# Sus scrofa DNAJB2, DnaJ heat shock protein family (Hsp40) member B2

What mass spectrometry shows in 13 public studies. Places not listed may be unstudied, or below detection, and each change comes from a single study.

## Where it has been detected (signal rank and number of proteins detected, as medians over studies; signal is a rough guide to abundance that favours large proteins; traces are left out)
heart left ventricle; #590 of 3500 (1 study)
skeletal muscle; #380 of 780 (1 study)
caudate nucleus; #1600 of 5100 (1 study)
lung; #1700 of 4600 (1 study)
peripheral blood mononuclear cells; #1400 of 2800 (1 study)
cerebral cortex; #2100 of 4600 (1 study)
granulosa cells; #2200 of 4300 (1 study)
left ventricle; #2300 of 5000 (1 study)
right ventricle; #2500 of 5000 (1 study)
longissimus dorsi muscle; #2600 of 5100 (1 study)
pancreas; #3100 of 6900 (1 study)
right atrium; #2700 of 5200 (1 study)
left atrium; #2900 of 5200 (1 study)
liver; #3300 of 5600 (1 study)
pituitary gland; #3600 of 6400 (1 study)
anterior pituitary cells; #4300 of 6400 (1 study)
pancreatic ductal organoids; #5100 of 8300 (1 study)

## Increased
6 months vs 0 months old, large-body Lijiang pigs, in longissimus dorsi muscle of large-body Lijiang pigs: 2.7× (n=3)
6 months vs 0 months old, small-body Lijiang pigs, in longissimus dorsi muscle of small-body Lijiang pigs: 3.3× (n=3)